== Homo sapiens SPNS1 Protein spinster homolog 1 (entries 1 to 213 of 426) ==

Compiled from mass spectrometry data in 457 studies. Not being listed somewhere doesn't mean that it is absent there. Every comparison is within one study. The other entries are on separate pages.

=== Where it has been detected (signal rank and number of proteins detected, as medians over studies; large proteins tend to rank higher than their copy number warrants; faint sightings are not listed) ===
- hepatocyte-like cells; #640 of 3300 (1 study)
- BE(2)-C cells; #1000 of 7400 (1 study)
- hepatic stellate cells; #1100 of 6400 (1 study)
- microglia; #1300 of 7200 (1 study)
- blood outgrowth endothelial cells; #1500 of 8300 (1 study)
- glioblastoma; #1500 of 8300 (2 studies, 1300 to 1700)
- cardiac endothelial cells; #1500 of 8400 (1 study)
- aortic endothelial cells; #1600 of 8600 (1 study)
- kidney endothelial cells; #1600 of 8500 (1 study)
- iPSC-derived microglia; #1200 of 4500 (2 studies)
- liver endothelial cells; #1700 of 8400 (1 study)
- lung endothelial cells; #1700 of 8500 (1 study)
- iPSC-derived macrophages; #1400 of 4500 (4 studies, 920 to 1600)
- liver sinusoidal endothelial cells; #1700 of 6800 (1 study)
- brain endothelial cells; #1900 of 8500 (1 study)
- T-REx-293 cells; #2000 of 8900 (1 study)
- monocyte-derived macrophages; #1600 of 5700 (7 studies, 560 to 2400)
- 1411H cells; #1000 of 2100 (1 study)
- thoracic aorta; #1900 of 6800 (1 study)
- skin tumor; #1900 of 6500 (1 study)
- OV231 cells; #2000 of 7200 (1 study)
- MNT-1 cells; #1800 of 5800 (2 studies, 1700 to 1900)
- astrocytes; #1700 of 4800 (2 studies, 930 to 2400)
- retinal pigment epithelium; #2100 of 7100 (1 study)
- EA.hy926 cells; #2200 of 7900 (2 studies, 1400 to 2900)
- keratinocytes; #1600 of 4400 (2 studies, 1100 to 2200)
- OMM2.3 cells; #1400 of 3300 (1 study)
- hepatic progenitor cells; #1500 of 3400 (1 study)
- macrophages; #1500 of 3600 (2 studies, 1500 to 1600)
- mature monocyte-derived dendritic cells (Homo sapiens with human herpesvirus 1); #1600 of 3800 (1 study)
- HMC3 cells; #2300 of 8100 (2 studies, 1200 to 3400)
- choroid plexus organoids; #2000 of 6300 (1 study)
- mature monocyte-derived dendritic cells (Homo sapiens with human herpesvirus 2); #1600 of 3800 (1 study)
- monocytes; #1300 of 2600 (2 studies, 860 to 1800)
- mesenchymal stem cells; #1400 of 2700 (1 study)
- intermediate monocytes; #1700 of 4100 (1 study)
- cholangiocytes; #2300 of 7500 (1 study)
- tumor-associated macrophages; #1900 of 4700 (2 studies, 1400 to 2300)
- myospheres; #1400 of 2500 (1 study)
- monocyte-derived mature dendritic cells (Homo sapiens with Human alphaherpesvirus 2); #1700 of 3900 (1 study)
- endothelial colony forming cells; #2500 of 8300 (1 study)
- myotubes; #1400 of 2500 (1 study)
- iPSC-derived endothelial cells; #2300 of 6700 (1 study)
- DKFZ-BT40 cells; #2100 of 5600 (1 study)
- mature monocyte-derived dendritic cells; #1700 of 3800 (1 study)
- DKFZ-BT66 cells; #2100 of 5700 (1 study)
- SW1710 cells; #1400 of 2500 (1 study)
- MEG-01 cells; #2400 of 7300 (2 studies, 1800 to 3100)
- blood neutrophils; #1800 of 3900 (6 studies, 170 to 2400)
- iPSC-derived midbrain progenitor cells; #2400 of 6700 (1 study)
- diffuse intrinsic pontine glioma cells; #1500 of 2600 (1 study)
- monocyte-derived mature dendritic cells (Homo sapiens with Human alphaherpesvirus 1); #1800 of 3900 (1 study)
- granulosa cells; #2100 of 5200 (2 studies, 1900 to 2300)
- monocyte-derived mature dendritic cells; #1900 of 3900 (1 study)
- H441 cells; #2600 of 7700 (2 studies, 2100 to 3200)
- iPSC-derived astrocytes; #2500 of 6800 (4 studies, 1500 to 3500)
- umbilical vein endothelial cells; #2300 of 5900 (3 studies, 2200 to 2600)
- HBLAK cells; #1500 of 2400 (1 study)
- liver metastasis; #2600 of 7000 (1 study)
- iPSC-derived cardiomyocytes; #2400 of 6200 (5 studies, 1800 to 4200)
- epithelium overlying fibroblastic foci; #1600 of 2500 (1 study)
- AML blasts; #2400 of 5800 (2 studies, 1800 to 3000)
- iPSC-derived neurons; #2700 of 7500 (4 studies, 2000 to 4000)
- SK-MEL-2 cells; #2500 of 6600 (1 study)
- AC16 cells; #2500 of 6500 (2 studies, 1600 to 3400)
- bile duct; #2100 of 4600 (1 study)
- UPMD2 cells; #1800 of 3200 (1 study)
- H1299 cells; #2800 of 7500 (2 studies, 1800 to 3700)
- HMy2.C1R cells; #2800 of 7700 (1 study)
- organotypic epidermis; #2600 of 6700 (1 study)
- skeletal muscle myotubes; #1900 of 3600 (1 study)
- monocytes (Homo sapiens with Zika virus); #1700 of 2800 (1 study)
- dermal fibroblasts; #2500 of 5700 (6 studies, 1400 to 3200)
- pancreatic cancer cells; #2600 of 6300 (3 studies, 860 to 2700)
- BT12 cells; #1600 of 2400 (1 study)
- neutrophils; #2300 of 5000 (1 study)
- iPSC-derived midbrain dopaminergic neurons; #2700 of 6800 (2 studies, 2000 to 3400)
- LP-1 cells; #3000 of 8100 (1 study)
- 2-cell embryo; #2600 of 6100 (1 study)
- induced hepatocytes; #2600 of 5900 (1 study)
- coronary artery smooth muscle cells; #2000 of 3400 (1 study)
- lentoid bodies; #3200 of 8700 (1 study)
- astrocytes (Homo sapiens with Severe acute respiratory syndrome coronavirus 2); #2500 of 5600 (1 study)
- cardiac microtissue; #2000 of 3300 (1 study)
- adipocytes; #1900 of 3000 (1 study)
- aortic valve; #2200 of 3800 (1 study)
- SCC-25 cells; #2000 of 3300 (1 study)
- differentiated neurons; #2000 of 3200 (1 study)
- 3D bone model; #2000 of 3300 (1 study)
- primary hepatocytes; #2600 of 5400 (2 studies, 2300 to 2900)
- induced pluripotent stem cells; #3100 of 7900 (6 studies, 2200 to 5300)
- lung microvascular endothelial cells; #2400 of 4600 (1 study)
- CD4+ CAR-T cells; #2500 of 5100 (1 study)
- CD8+ CAR-T cells; #2800 of 6400 (1 study)
- A549 cells; #3100 of 7300 (13 studies, middle half 2700 to 4400)
- HEK293 cells; #3000 of 7000 (25 studies, middle half 2500 to 4100)
- melanoma; #3100 of 7300 (3 studies, 2500 to 4000)
- astrocytes (Homo sapiens with Human immunodeficiency virus 1 with Severe acute respiratory syndrome coronavirus 2); #2700 of 5600 (1 study)
- NCI-H2030 cells; #2900 of 6200 (1 study)
- hepatocytes; #2600 of 5100 (3 studies, 2400 to 2900)
- gingival fibroblasts (Homo sapiens with Human alphaherpesvirus 1); #2600 of 5200 (1 study)
- patient-derived tumoroids; #3000 of 6600 (1 study)
- H4 cells; #2600 of 5100 (1 study)
- HepG2 cells; #3100 of 7000 (14 studies, middle half 2500 to 3600)
- QH cells; #2200 of 3500 (1 study)
- THP-1 macrophages; #2800 of 5500 (3 studies, 1600 to 2900)
- skin; #2700 of 5400 (1 study)
- neural stem cells; #3400 of 8400 (2 studies, 2800 to 4000)
- UPMM3 cells; #2100 of 3200 (1 study)
- lung tumor; #3100 of 6800 (2 studies, 2200 to 4000)
- GAMG cells; #3000 of 6600 (1 study)
- valve interstitial cells; #3300 of 7600 (1 study)
- bronchoalveolar lavage fluid; #2600 of 4600 (1 study)
- PSN1 cells; #3600 of 8900 (1 study)
- A375R cells; #2800 of 5600 (1 study)
- D283 Med cells; #3700 of 9600 (1 study)
- CD4+ T cells; #3300 of 7700 (2 studies, 3100 to 3600)
- RCC4 cells; #3000 of 6300 (1 study)
- differentiated neural progenitor cells; #2900 of 5900 (1 study)
- peripheral blood AML blasts; #2800 of 5500 (1 study)
- KM12 cells; #3100 of 6700 (1 study)
- exocrine pancreas; #3100 of 6700 (1 study)
- T-47D cells; #2600 of 4700 (2 studies, 2400 to 2900)
- pancreatic stroma; #2800 of 5300 (1 study)
- brain microvascular endothelial cells; #2700 of 4900 (5 studies, 2400 to 3000)
- germinal vesicle oocytes; #3000 of 6000 (1 study)
- HEK293T cells; #3100 of 6400 (15 studies, middle half 2900 to 4000)
- AMO-1 cells; #2800 of 5300 (1 study)
- Caco-2 cells; #2800 of 5200 (3 studies, 2400 to 5000)
- MCF7 cells; #3200 of 6900 (8 studies, middle half 2500 to 4300)
- pancreatic neuroendocrine neoplasm; #3300 of 7000 (1 study)
- skin fibroblasts; #3000 of 5900 (2 studies, 1400 to 4600)
- skin-derived mast cells; #2500 of 4100 (1 study)
- imBMEP-A cells; #2400 of 3500 (1 study)
- QBI-293 cells; #3300 of 7000 (1 study)
- cardiac organoids; #2800 of 5000 (2 studies, 1600 to 4000)
- A2780 cells; #3500 of 7600 (2 studies, 2900 to 4200)
- HAP1 cells; #3400 of 7100 (8 studies, middle half 2300 to 4500)
- cardiac fibroblasts; #2600 of 3900 (1 study)
- K562 cells; #3400 of 7100 (11 studies, middle half 2800 to 4200)
- OPM-2 cells; #3700 of 8100 (1 study)
- prostate cancer cells; #4000 of 9600 (1 study)
- pancreas; #3300 of 6400 (1 study)
- colorectal adenoma; #3000 of 5200 (2 studies, 2400 to 3600)
- A375 cells; #3400 of 6800 (5 studies, 2700 to 4500)
- NCI-H292 cells; #3200 of 6000 (1 study)
- HUVEC; #3600 of 7500 (4 studies, 1700 to 4700)
- Hep3B2.1-7 cells; #3400 of 6600 (1 study)
- MKL-1 cells (Homo sapiens with Merkel cell polyomavirus); #2600 of 3900 (1 study)
- iPSC-derived cortical neurons; #3100 of 5500 (2 studies, 3000 to 3300)
- cultured cancer cells; #3900 of 8300 (1 study)
- MIA PaCa-2 cells; #3300 of 6100 (5 studies, 2000 to 4400)
- LUHMES cells; #2900 of 4700 (2 studies, 2200 to 3700)
- peripheral blood leukemia cells; #3200 of 5600 (3 studies, 2900 to 3200)
- placenta barrier model; #3600 of 7000 (1 study)
- SNU-423 cells; #3500 of 6600 (1 study)
- cerebral organoids; #3500 of 6800 (3 studies, 1300 to 3900)
- SK-N-BE(2)-C cells; #2900 of 4700 (1 study)
- endothelial cells; #2800 of 4300 (1 study)
- SH-SY5Y cells; #3700 of 7500 (7 studies, 2300 to 5500)
- RH36 cells; #2800 of 4300 (1 study)
- NT2-D1 cells; #3000 of 4800 (1 study)
- LS174T cells; #3300 of 6000 (1 study)
- pancreatic islets; #3600 of 6900 (1 study)
- intestinal epithelial cell monolayers; #3200 of 5500 (1 study)
- SNU-387 cells; #3400 of 6300 (2 studies, 2900 to 4000)
- TT cells; #3900 of 8100 (1 study)
- HepAD38 cells; #2900 of 4400 (1 study)
- A549 cells (Homo sapiens with Human adenovirus C serotype 5); #3300 of 5600 (1 study)
- liver; #3200 of 5400 (6 studies, 1800 to 4400)
- CD34+ bone marrow cells; #2800 of 4100 (1 study)
- EGI-1 cells; #3400 of 5800 (1 study)
- pancreatic duct-like organoids; #2900 of 4200 (1 study)
- THP-1 cells; #3500 of 6200 (3 studies, 2400 to 3600)
- cancer-associated fibroblasts; #3500 of 6400 (1 study)
- SU.86.86 cells; #3900 of 7900 (1 study)
- HCCLM3 cells; #3400 of 5800 (1 study)
- HEK293T cells (Homo sapiens with Severe acute respiratory syndrome coronavirus 2); #3200 of 5200 (1 study)
- leukemic stem/progenitor cells; #4000 of 7800 (1 study)
- A431 cells; #3000 of 4400 (1 study)
- Huh7 cells; #3900 of 7500 (8 studies, middle half 2800 to 4500)
- OECM-1 cells; #3700 of 6700 (1 study)
- DLD-1 cells; #4400 of 9300 (2 studies, 4100 to 4600)
- KURAMOCHI cells; #3200 of 5100 (1 study)
- U-87 MG cells; #4000 of 7900 (2 studies, 3900 to 4100)
- MM.1S cells; #3300 of 5400 (3 studies, 2800 to 4400)
- cancer cell lines; #3700 of 6600 (1 study)
- COR-L24 cells; #4200 of 8500 (1 study)
- brain organoids (Homo sapiens with Oropouche virus); #3300 of 5200 (1 study)
- cortical organoids; #3400 of 5500 (2 studies, 3300 to 3600)
- KYSE-270 cells; #4200 of 8300 (1 study)
- CaOV3 cells; #3300 of 5000 (1 study)
- proximal tubular epithelial cells; #3700 of 6400 (1 study)
- H460 cells; #3800 of 6500 (1 study)
- LGG275 astrocytoma cells; #3400 of 5300 (1 study)
- Jurkat cells; #4300 of 8400 (3 studies, 4100 to 5500)
- enteroids; #3800 of 6300 (1 study)
- A549-ACE2 cells (Homo sapiens with Severe acute respiratory syndrome coronavirus 2); #3600 of 5700 (1 study)
- JHOC-5 cells; #4000 of 6900 (2 studies, 3500 to 4400)
- Panc-1 cells; #3900 of 6600 (5 studies, 3700 to 5700)
- MelJuSo cells; #3900 of 6700 (1 study)
- left ventricle; #4000 of 6700 (2 studies, 3500 to 4400)
- glioma stem cells; #4500 of 8500 (2 studies, 3000 to 5900)
- A549-ACE2 cells (Homo sapiens with Severe acute respiratory syndrome-related coronavirus); #3700 of 5700 (1 study)
- colon goblet cells; #4000 of 6800 (1 study)
- articular chondrocytes; #4200 of 7200 (1 study)
- MCF10A cells; #4200 of 7300 (4 studies, 2500 to 5800)
- ovarian tumor; #4400 of 8100 (2 studies, 4100 to 4800)
- Ewing sarcoma cells; #4200 of 7300 (1 study)
- medulloblastoma; #4200 of 7200 (1 study)
- A673 cells; #4000 of 6300 (1 study)
- OVCAR-3 cells; #4700 of 8700 (2 studies, 4300 to 5100)
- HL-60 cells; #3800 of 5500 (2 studies, 3700 to 3900)